**Saccharomyces cerevisiae BNA2 (Indoleamine 2,3-dioxygenase)**

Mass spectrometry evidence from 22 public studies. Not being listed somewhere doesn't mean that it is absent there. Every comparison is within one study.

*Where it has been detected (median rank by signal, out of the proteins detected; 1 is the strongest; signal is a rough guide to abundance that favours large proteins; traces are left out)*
- cultured cells [rank 1900 of 3500 (15 studies, middle half 1500 to 2400)]

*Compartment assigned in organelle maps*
- cytosol [yeast cells]

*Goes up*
- tunicamycin (4 h) vs untreated [wild-type Saccharomyces cerevisiae cells grown in SCD medium]: quantified only in WT tunicamycin 4 h (n=4)
- tunicamycin (4 h) vs untreated, in rpn4 deletion cells [wild-type Saccharomyces cerevisiae cells grown in SCD medium]: 34× (n=4)
- ubc4 deletion vs wild type [exponentially growing Saccharomyces cerevisiae W303 cells in YEPD medium at 25 °C]: 1.8× (n=3)
- pho81 deletion vs wild type, both under phosphate starvation [Saccharomyces cerevisiae W303-derived yeast cells]: 2.6× (n=3)
- atg13 pho81 double deletion vs wild type, both under phosphate starvation [Saccharomyces cerevisiae W303-derived yeast cells]: 2.5× (n=3)
- ethanol vs glucose as carbon source, wild type [Saccharomyces cerevisiae cells]: quantified only in WT ethanol (n=4)
- prior heat shock vs no heat shock, 1 h glucose starvation [haploid Saccharomyces cerevisiae cells grown in SCD medium]: 6.2× (n=4)
- prior heat shock vs no heat shock, 1 h glucose starvation with antimycin A [haploid Saccharomyces cerevisiae cells grown in SCD medium]: 8.1× (n=4)
- prior heat shock vs no heat shock, 20 h glucose starvation with antimycin A [haploid Saccharomyces cerevisiae cells grown in SCD medium]: 11× (n=4)

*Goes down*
- nitrogen limitation (C/N 30) vs carbon limitation [Saccharomyces cerevisiae chemostat cultures at dilution rate 0.2 per hour]: 3.1× (n=2)
- nitrogen limitation (C/N 50) vs carbon limitation [Saccharomyces cerevisiae chemostat cultures at dilution rate 0.2 per hour]: 2.8× (n=2)
- nitrogen limitation (C/N 115) vs carbon limitation [Saccharomyces cerevisiae chemostat cultures at dilution rate 0.2 per hour]: 3.3× (n=2)

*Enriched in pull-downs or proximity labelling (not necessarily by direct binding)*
- His-Hsc82 pull-down vs untagged strain pull-down [cobalt-affinity pull-downs from UV-irradiated Saccharomyces cerevisiae W303 cells]: 3× (n=3)
- Mcm4-GFP pull-down vs untagged control, both with MMS [GFP-trap pull-downs from Saccharomyces cerevisiae W303 cells]: quantified only in Mcm4-GFP, MMS (n=3)